Title: C-type lectin domain-containing protein (LOC100520832) in Sus scrofa

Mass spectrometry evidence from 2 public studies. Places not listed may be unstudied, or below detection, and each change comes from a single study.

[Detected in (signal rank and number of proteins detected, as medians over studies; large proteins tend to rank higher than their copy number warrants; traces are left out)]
- pancreas [#20 of 6000 (1 study)]

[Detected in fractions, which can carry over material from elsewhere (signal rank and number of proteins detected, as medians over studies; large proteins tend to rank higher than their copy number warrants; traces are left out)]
- blood plasma, depleted of abundant proteins [#180 of 1100 (1 study)]

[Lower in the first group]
- abdominal sepsis with early APRV vs sham laparotomy [blood plasma of female Yorkshire pigs depleted of abundant proteins, 36 h into the experiment]: 8.5-fold (n=4)